**A0A3Q2UD05 – DNA-directed RNA polymerase, Gallus gallus**

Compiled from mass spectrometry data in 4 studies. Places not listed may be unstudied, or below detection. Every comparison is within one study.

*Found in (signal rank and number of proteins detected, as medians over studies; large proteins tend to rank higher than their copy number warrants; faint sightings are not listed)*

chondrogenic micromass culture | #1600 of 5900 (1 study)
midbrain | #2100 of 5800 (1 study)
bursa of Fabricius (Gallus gallus with Reticuloendotheliosis virus) | #3700 of 5600 (1 study)

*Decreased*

chondrogenic micromass cultures from chicken embryonic limb bud chondroprogenitor cells; day 15 vs day 1 of chondrogenic culture: 3.7-fold (n=3)
chondrogenic micromass cultures from chicken embryonic limb bud chondroprogenitor cells; day 6 vs day 1 of chondrogenic culture: 1.7-fold (n=3)

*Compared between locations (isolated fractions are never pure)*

Gallus gallus embryo cells; migrasomes (collagen) vs cell body: 1.6-fold lower (n=3)
Gallus gallus embryo cells; migrasomes (trypsin) vs cell body: 1.7-fold lower (n=2)